## Med1, Mediator of RNA polymerase II transcription subunit 1 in Rattus norvegicus [D3ZRN2]

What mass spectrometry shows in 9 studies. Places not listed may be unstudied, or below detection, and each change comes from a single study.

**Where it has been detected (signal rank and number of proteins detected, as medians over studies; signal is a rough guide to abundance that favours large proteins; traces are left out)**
  R28 cells | no. 680 of 4200 (1 study)
  atrial cardiomyocytes | no. 1800 of 4400 (1 study)
  heart primordium | no. 3100 of 7200 (1 study)
  spermatocytes | no. 2600 of 4300 (1 study)
  INS-1E cells | no. 4200 of 10000 (1 study)
  primitive heart tube | no. 3600 of 7100 (1 study)
  neurointermediate lobe of pituitary | no. 3900 of 7400 (2 studies, 3600 to 4200)
  bone marrow mesenchymal stromal cells | no. 4900 of 7300 (1 study)

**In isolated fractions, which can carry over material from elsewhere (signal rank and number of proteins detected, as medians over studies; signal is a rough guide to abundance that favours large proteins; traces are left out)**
  INS-1E cells, membranes | no. 2400 of 9300 (1 study)

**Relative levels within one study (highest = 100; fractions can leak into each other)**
  fractions of INS-1E cells: membranes 100, nucleus 79, whole 45, cytoplasm 9

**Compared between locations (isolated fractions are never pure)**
  Rattus norvegicus INS-1E cells | cytoplasm vs total lysate | 6.7x lower (n=3)
  Rattus norvegicus INS-1E cells | membrane fraction vs total lysate | 1.8x higher (n=3)
  Rattus norvegicus INS-1E cells | nucleus vs total lysate | 1.6x higher (n=3)

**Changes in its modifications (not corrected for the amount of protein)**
  S1193 phosphorylation (D3ZRN2): differentiated rat L6 myotubes | hyperosmotic stress vs untreated | 2.1x higher (n=3)
  S1387 phosphorylation (D3ZRN2): differentiated rat L6 myotubes | hyperosmotic stress vs untreated | 1.9x higher (n=3)
  S1419 phosphorylation (D3ZRN2): differentiated rat L6 myotubes | hyperosmotic stress vs untreated | 2.9x higher (n=3)
  S1467 phosphorylation (D3ZRN2): differentiated rat L6 myotubes | heat stress vs untreated | 6.9x lower (n=4)
  S938 phosphorylation (D3ZRN2): differentiated rat L6 myotubes | hyperosmotic stress vs untreated | 4.3x higher (n=3)
  S940 phosphorylation (D3ZRN2): differentiated rat L6 myotubes | AICAR and A-769662 vs untreated | 2.8x higher (n=3)
  S940 phosphorylation (D3ZRN2): differentiated rat L6 myotubes | hyperosmotic stress vs untreated | 4.6x higher (n=3)